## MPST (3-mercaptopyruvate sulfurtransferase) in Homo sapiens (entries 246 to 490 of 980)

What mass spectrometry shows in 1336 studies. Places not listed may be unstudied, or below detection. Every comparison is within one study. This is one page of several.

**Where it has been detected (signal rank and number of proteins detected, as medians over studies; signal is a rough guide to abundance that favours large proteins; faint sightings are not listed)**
* MO3.13 cells	#950 of 3200 (1 study)
* OCI-AML3 cells	#1100 of 4300 (3 studies, 1100 to 1700)
* esophagus	#1100 of 4600 (4 studies, 860 to 2500)
* thyroid gland	#1100 of 4000 (3 studies, 820 to 1500)
* H1944 cells	#870 of 2700 (1 study)
* astrocytes	#1100 of 4000 (3 studies, 940 to 1100)
* gastric cancer cell lines	#1500 of 7500 (1 study)
* LM2 cells	#1500 of 7400 (1 study)
* MDA-MB-415 cells	#1100 of 4000 (1 study)
* U2OS cells	#1200 of 4800 (20 studies, middle half 970 to 1300)
* induced pluripotent stem cells	#1500 of 7200 (19 studies, middle half 1100 to 1900)
* aortic valve	#1100 of 3800 (1 study)
* breast	#1100 of 4200 (4 studies, 620 to 1800)
* A549 cells (Homo sapiens with Severe acute respiratory syndrome coronavirus 2)	#1100 of 4100 (4 studies, 950 to 1300)
* Caki-2 cells	#990 of 3300 (1 study)
* HCT-15 cells	#1300 of 5900 (2 studies, 950 to 1700)
* iPSC-derived midbrain dopaminergic neurons	#1400 of 6800 (2 studies)
* epidermis of skin equivalent	#1000 of 3700 (1 study)
* perirhinal cortex	#1200 of 4900 (1 study)
* distal colon	#680 of 1600 (1 study)
* A549 cells (Homo sapiens with Simian adenovirus Y25 with Severe acute respiratory syndrome coronavirus 2)	#1400 of 6400 (1 study)
* HL-60 cells	#1300 of 5400 (5 studies, 910 to 3600)
* H4 cells	#1200 of 5100 (1 study)
* Expi293F cells	#1000 of 3400 (1 study)
* iPSC-derived astrocytes (Homo sapiens with JC polyomavirus)	#1500 of 7600 (1 study)
* double-positive cells	#1300 of 5800 (1 study)
* HEK293T cells (Homo sapiens with Human immunodeficiency virus 2)	#500 of 820 (1 study)
* QBI-293 cells	#1500 of 7000 (1 study)
* 92-1 cells	#960 of 2900 (1 study)
* LS180 cells	#1800 of 11000 (1 study)
* temporal artery	#1100 of 4200 (1 study)
* HEK293 cells	#1300 of 5700 (50 studies, middle half 1000 to 1900)
* melanoma tumor	#930 of 2700 (1 study)
* melanoma	#1500 of 7300 (3 studies, 1300 to 2000)
* differentiated neural progenitor cells	#1400 of 5900 (1 study)
* A2780 cells	#1400 of 6100 (4 studies, 510 to 2100)
* motor cortex	#980 of 3000 (1 study)
* hESC-derived organoids	#1500 of 7200 (1 study)
* A549 cells (Homo sapiens with Influenza A virus)	#1500 of 7100 (4 studies, 1300 to 2300)
* glomeruli	#1100 of 4000 (2 studies, 1100 to 1200)
* microglia	#1500 of 7200 (1 study)
* type 2 skeletal muscle fibers	#780 of 1900 (1 study)
* intestine	#870 of 2400 (2 studies, 820 to 930)
* brain	#1200 of 4500 (4 studies, 590 to 2100)
* bronchoalveolar lavage fluid	#800 of 2000 (3 studies, 520 to 1600)
* head and neck squamous cell carcinoma tumor	#1700 of 9200 (1 study)
* RKO cells	#1400 of 5600 (8 studies, middle half 1200 to 1600)
* air-liquid interface bronchial epithelial cultures (Homo sapiens with Rhinovirus C)	#790 of 1900 (1 study)
* brainstem organoids	#990 of 3000 (1 study)
* H9 embryonic stem cells	#1200 of 4600 (1 study)
* lung tumor	#1300 of 4700 (5 studies, 900 to 1900)
* brown adipocytes	#1000 of 3100 (1 study)
* SW620 cells	#1500 of 6500 (5 studies, 1300 to 2400)
* LNCaP cells	#1300 of 5000 (8 studies, middle half 1100 to 1600)
* BT-474 cells	#1400 of 5800 (4 studies, 1100 to 2800)
* BT12 cells	#890 of 2400 (1 study)
* exocrine pancreas	#1400 of 5800 (2 studies, 1100 to 1700)
* embryoid bodies	#1600 of 7200 (1 study)
* AML cells	#1400 of 5800 (4 studies, 810 to 2100)
* brainstem	#1200 of 4000 (1 study)
* pericytes (Homo sapiens with Human immunodeficiency virus 1 with Severe acute respiratory syndrome coronavirus 2)	#1500 of 6500 (1 study)
* mitral valve	#1000 of 3000 (1 study)
* dental pulp stem cells	#1200 of 4400 (1 study)
* drain fluid	#720 of 1500 (1 study)
* pericytes (Homo sapiens with Severe acute respiratory syndrome coronavirus 2)	#1500 of 6500 (1 study)
* CD34+ bone marrow cells	#1200 of 4100 (1 study)
* iPSC-derived cardiomyocytes	#1300 of 4600 (8 studies, middle half 1100 to 1900)
* mammary gland	#580 of 950 (1 study)
* bone marrow	#1200 of 3800 (2 studies, 1100 to 1200)
* embryonic stem cells	#1600 of 7100 (6 studies, 1000 to 2400)
* mural thrombus	#780 of 1700 (1 study)
* endometrium	#1200 of 4000 (1 study)
* MCF10A cells	#1300 of 4500 (10 studies, middle half 1100 to 1600)
* infrarenal aorta	#910 of 2300 (1 study)
* ovarian tumor	#1600 of 7300 (3 studies, 1200 to 1700)
* RMG-1 cells	#960 of 2500 (1 study)
* pancreatic neuroendocrine neoplasm	#1600 of 7000 (1 study)
* tumor interstitial fluid	#910 of 2200 (1 study)
* internal thoracic artery endothelial cells	#1100 of 3000 (1 study)
* pluripotent stem cell-derived neurons	#1200 of 4100 (1 study)
* epithelial cells	#1000 of 2900 (1 study)
* OVCAR-8 cells	#1500 of 6000 (3 studies, 1200 to 1700)
* A549-ACE2 cells (Homo sapiens with Severe acute respiratory syndrome coronavirus 2)	#1500 of 5700 (3 studies, 1400 to 3300)
* KURAMOCHI cells	#1400 of 5100 (1 study)
* olfactory neuroepithelial cells	#1000 of 2900 (1 study)
* breast tumor	#1200 of 4100 (7 studies, 640 to 1900)
* cartilage chondrocytes	#1100 of 3100 (1 study)
* vertebra bone marrow	#1400 of 5400 (1 study)
* liver sinusoidal endothelial cells	#1600 of 6800 (1 study)
* ovarian carcinoma	#1300 of 4400 (1 study)
* HT-29 cells	#1700 of 7500 (5 studies, 1600 to 2000)
* ABC-1 cells	#1100 of 3300 (1 study)
* NT2-D1 cells	#1400 of 4800 (1 study)
* PLB-985 cells	#1500 of 5900 (1 study)
* PL-21 cells	#1500 of 5700 (1 study)
* neurons	#1500 of 5800 (1 study)
* SF188 cells	#1000 of 2800 (1 study)
* RH36 cells	#1300 of 4300 (1 study)
* epidermal keratinocytes	#1100 of 3400 (2 studies, 580 to 1700)
* JeKo-1 cells	#1500 of 5500 (1 study)
* entorhinal cortex	#1400 of 4800 (1 study)
* esophageal epithelium	#990 of 2500 (1 study)
* RCC4 cells	#1600 of 6300 (1 study)
* Flp-In 293 cells	#1700 of 7700 (1 study)
* inner annulus fibrosus	#620 of 970 (1 study)
* iPSC-derived microglia	#1600 of 6500 (3 studies, 1600 to 2000)
* MV4-11 cells	#1600 of 6300 (6 studies, 1100 to 1800)
* valve interstitial cells	#1800 of 7600 (1 study)
* neural stem cells	#1800 of 8400 (2 studies, 1800 to 1900)
* UM-UC-3 cells	#1300 of 4100 (2 studies, 1200 to 1400)
* iPSC-derived neurons	#1700 of 6800 (6 studies, 1500 to 3800)
* A431/CCKBR cells	#1200 of 3500 (1 study)
* neural stem cell spheroids	#1000 of 2600 (1 study)
* heart	#1200 of 3500 (4 studies, 740 to 1300)
* JHOC-5 cells	#1700 of 6900 (2 studies, 1600 to 1800)
* CA1 region of hippocampus	#1500 of 5300 (1 study)
* DAOY cells	#1600 of 5900 (2 studies, 1400 to 1800)
* A549-ACE2 cells (Homo sapiens with Severe acute respiratory syndrome-related coronavirus)	#1500 of 5700 (1 study)
* skeletal muscle	#1000 of 2400 (13 studies, middle half 880 to 1100)
* pancreatic cancer cells	#1600 of 6300 (3 studies, 1400 to 2900)
* bladder cancer cell lines	#1400 of 4900 (1 study)
* MNT-1 cells	#1600 of 5800 (2 studies, 1400 to 1700)
* gingival crevicular fluid	#610 of 880 (1 study)
* HPAC cells	#1300 of 4300 (2 studies, 1100 to 1600)
* colon cancer cells	#1600 of 6100 (1 study)
* meningioma	#830 of 1600 (2 studies, 580 to 1100)
* bone marrow plasma cells	#1500 of 4900 (2 studies, 1000 to 1900)
* U1 cells (Homo sapiens with Human immunodeficiency virus 1)	#1700 of 6400 (1 study)
* SK-N-SH cells (Homo sapiens with Severe acute respiratory syndrome coronavirus 2)	#1400 of 4600 (1 study)
* adrenal medulla	#1000 of 2400 (1 study)
* thoracic aorta	#1700 of 6800 (1 study)
* peripheral blood mononuclear cells	#1600 of 6100 (4 studies, 1200 to 2500)
* A549 cells (Homo sapiens with Influenza B virus)	#1500 of 5300 (1 study)
* mesangial cells	#1700 of 6800 (1 study)
* MelJuSo cells	#1700 of 6700 (1 study)
* EBC-1 cells	#1500 of 5000 (2 studies, 1100 to 1800)
* A1847 cells	#1400 of 4400 (1 study)
* SK-N-SH cells	#1200 of 3300 (1 study)
* glomerulus	#900 of 1900 (3 studies, 620 to 910)
* ML-2 cells	#1600 of 5800 (1 study)
* cancer cell lines	#1700 of 6900 (2 studies, 990 to 2500)
* granulosa cells	#1300 of 4000 (4 studies, 1000 to 2300)
* WI-38 cells	#1100 of 2500 (1 study)
* HCC1937 cells	#1300 of 4100 (1 study)
* OPM-2 cells	#1900 of 8100 (1 study)
* SK-N-SH cells (Homo sapiens with Japanese encephalitis virus)	#1200 of 3200 (1 study)
* cytotrophoblast progenitor cells	#1100 of 2900 (1 study)
* tear fluid and conjunctival cells	#700 of 1100 (1 study)
* endothelial cells	#1400 of 4300 (1 study)
* RS4;11 cells	#1600 of 5800 (1 study)
* EGI-1 cells	#1600 of 5800 (1 study)
* gingiva	#810 of 1400 (1 study)
* Jurkat cells	#1700 of 6300 (16 studies, middle half 1200 to 1800)
* prostate	#1100 of 2500 (3 studies, 900 to 1400)
* BLM cells	#1900 of 7700 (1 study)
* A549-ACE2 cells	#1600 of 5700 (3 studies, 1500 to 3500)
* SQ20B cells	#1200 of 3200 (1 study)
* tumor	#1700 of 6200 (1 study)
* NB4 cells	#1500 of 4900 (2 studies, 1300 to 1700)
* HUVEC-CS cells	#1700 of 5900 (1 study)
* SNU-423 cells	#1800 of 6600 (1 study)
* A549-hACE2 cells	#1800 of 6700 (1 study)
* bone marrow mesenchymal stromal cells	#1500 of 4800 (2 studies, 1100 to 1900)
* KG-1a cells	#1700 of 6000 (1 study)
* OCI-AML2 cells	#1600 of 5200 (2 studies, 1000 to 2100)
* SCC61 cells	#1200 of 3300 (1 study)
* UT-7 cells	#1700 of 5900 (1 study)
* cervical squamous cell carcinoma cells	#1700 of 6300 (1 study)
* KM12L4a cells	#1600 of 5600 (1 study)
* pericytes	#1800 of 6500 (1 study)
* A549 cells (Homo sapiens with Human adenovirus C serotype 5)	#1600 of 5600 (1 study)
* HCT116 cells	#1600 of 5100 (34 studies, middle half 1400 to 1900)
* pancreatic ductal adenocarcinoma xenograft (Homo sapiens with Mus musculus)	#1200 of 2800 (1 study)
* SK-MEL-2 cells	#1800 of 6600 (1 study)
* lung microvascular endothelial cells	#1500 of 4600 (1 study)
* anus	#1100 of 2600 (1 study)
* acute myeloid leukemia cells	#1400 of 4300 (1 study)
* tubulointerstitium	#780 of 1300 (1 study)
* mesenchymal stem cells	#1600 of 5100 (4 studies, 1100 to 2400)
* PeTa cells	#1300 of 3700 (1 study)
* cholangiocytes	#1900 of 7500 (1 study)
* Mast97 cells	#2100 of 8700 (1 study)
* Burkitt lymphoma tumor	#1500 of 4900 (1 study)
* HBEC3-KT cells	#1500 of 4600 (1 study)
* LN-229 cells	#1200 of 2900 (1 study)
* SK-N-SH cells (Homo sapiens with West Nile virus)	#1300 of 3200 (1 study)
* A549-hACE2 cells (Homo sapiens with Severe acute respiratory syndrome coronavirus 2)	#1800 of 6700 (1 study)
* ME-1 cells	#1700 of 5800 (1 study)
* 22Rv1 cells	#1600 of 5100 (8 studies, middle half 1300 to 2000)
* hippocampal graft (Homo sapiens with Mus musculus)	#1900 of 7600 (1 study)
* hippocampus	#1400 of 4200 (3 studies, 1400 to 1500)
* Flp-In T-REx 293 cells	#2000 of 8300 (1 study)
* visceral adipose tissue	#1100 of 2300 (3 studies, 480 to 1100)
* GAMG cells	#1900 of 7000 (2 studies, 1400 to 2300)
* myoblasts	#1300 of 3400 (1 study)
* bone marrow mesenchymal stem cells	#1400 of 4000 (3 studies, 420 to 2400)
* trophoblast stem cells	#1600 of 5200 (2 studies, 1400 to 1800)
* giant cell tumor of bone cells	#1900 of 7000 (1 study)
* cultured cancer cells	#2000 of 8300 (1 study)
* DLD-1 cells	#1500 of 4200 (8 studies, middle half 1400 to 1600)
* CD34+ hematopoietic stem/progenitor cells	#1900 of 7000 (1 study)
* iPSC-derived retinal pigment epithelium	#2000 of 7600 (1 study)
* upper respiratory tract swabs (Homo sapiens with Severe acute respiratory syndrome coronavirus 2)	#790 of 1200 (1 study)
* triple-negative breast cancer cells	#1100 of 2300 (1 study)
* amniotic fluid cells	#1200 of 2700 (1 study)
* RERF-LC-KJ cells	#1300 of 3300 (1 study)
* HMy2.C1R cells	#2000 of 7700 (1 study)
* Ewing sarcoma cells	#1900 of 7300 (1 study)
* myocardium	#1200 of 2800 (1 study)
* THP-1 cells	#1600 of 4800 (17 studies, middle half 1200 to 2100)
* BxPC-3 cells	#1300 of 3400 (2 studies)
* H4 neuroglioma cells	#1300 of 3500 (1 study)
* MEG-01 cells	#2000 of 7300 (2 studies, 1300 to 2600)
* neutrophils	#1200 of 2900 (5 studies, 660 to 1400)
* sputum	#1200 of 2600 (1 study)
* Ewing sarcoma xenograft tumors (Homo sapiens with Mus musculus)	#1700 of 5600 (1 study)
* A673 cells	#1800 of 5900 (2 studies, 1700 to 1900)
* luminal progenitor cells	#1800 of 5800 (1 study)
* ERα-CALUX cells	#1600 of 4700 (1 study)
* T-ALL cells	#2000 of 7500 (1 study)
* blood neutrophils	#1400 of 3800 (9 studies, middle half 1000 to 1600)
* dermal interstitial fluid	#840 of 1300 (1 study)
* NCI-H838 cells	#1300 of 3100 (1 study)
* MUTZ-3 cells	#1500 of 4200 (1 study)
* KMS-34 cells	#1600 of 4700 (1 study)
* myoblasts (Homo sapiens with Zika virus)	#1400 of 3300 (1 study)
* fibroblastic foci	#1200 of 2700 (1 study)
* SUM159PT cells	#1800 of 5600 (5 studies, 1200 to 3400)
* bone marrow mesenchymal progenitor cells	#1400 of 3500 (1 study)
* prefrontal cortex	#1700 of 5100 (2 studies, 740 to 2700)
* iPSC-derived cardiomyocyte differentiation culture	#1600 of 4400 (1 study)
* thyroid	#1000 of 1900 (2 studies, 830 to 1300)
* T cells	#1300 of 3000 (3 studies, 1100 to 2500)
* SaOS-2 cells	#1800 of 5400 (2 studies, 1500 to 2000)
* amnion	#1100 of 2100 (1 study)
* MAST109 cells	#2200 of 8700 (1 study)
* iPS cells	#1500 of 3800 (4 studies, 1200 to 1500)
* cardiac fibroblasts	#1400 of 3200 (2 studies, 1100 to 1600)
* neuroepithelial stem cells	#1400 of 3200 (1 study)
* adipocytes	#1500 of 3700 (2 studies, 930 to 2000)
* PC-3 cells	#1800 of 5800 (10 studies, middle half 1700 to 1900)
* substantia nigra	#1700 of 5000 (2 studies, 1300 to 2100)
* hematopoietic stem cells	#1400 of 3500 (1 study)
* iPSC-derived neural cells	#2200 of 8300 (1 study)
* osteosarcoma cells	#2000 of 7100 (1 study)